## Kcnj8 (ATP-sensitive inward rectifier potassium channel 8), Mus musculus [P97794]

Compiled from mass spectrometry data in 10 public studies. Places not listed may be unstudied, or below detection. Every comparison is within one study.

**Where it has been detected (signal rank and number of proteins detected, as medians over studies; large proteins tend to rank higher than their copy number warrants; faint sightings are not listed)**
brown adipose tissue  no. 2600 of 7000 (2 studies, 1800 to 3400)
subcutaneous adipose tissue  no. 3300 of 8700 (1 study)
visceral adipose tissue  no. 3900 of 8700 (1 study)
cardiomyocytes  no. 3200 of 5500 (1 study)
brain endothelial cells  no. 4500 of 7200 (1 study)
colon  no. 4900 of 7500 (1 study)
thoracic aorta  no. 5200 of 7900 (1 study)

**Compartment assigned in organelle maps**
plasma membrane  liver

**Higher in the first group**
high-fat diet vs normal chow diet, in interscapular brown adipose tissue of mice: 1.3-fold (n=4)
DSS colitis day 80 vs healthy, in decellularized extracellular matrix of colon from mice: 1.7-fold (n=5)

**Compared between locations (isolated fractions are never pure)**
brain capillary fraction vs whole brain lysate, in Mus musculus: quantified only in brain capillaries (n=4)